**Equus caballus PCP4L1 Purkinje cell protein 4 like 1**

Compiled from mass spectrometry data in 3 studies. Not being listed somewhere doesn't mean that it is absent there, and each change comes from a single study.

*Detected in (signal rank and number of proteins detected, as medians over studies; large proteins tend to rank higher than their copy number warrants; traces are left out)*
- left ventricle | no. 620 of 3600 (2 studies, 540 to 700)
- right ventricle | no. 910 of 4600 (1 study)
- right atrium | no. 1000 of 3900 (2 studies, 920 to 1100)
- left atrium | no. 1300 of 3800 (2 studies, 1300 to 1400)
- deep digital flexor tendon | no. 1400 of 3900 (1 study)
- common digital extensor tendon | no. 1900 of 3800 (1 study)
- superficial digital flexor tendon | no. 2400 of 4600 (1 study)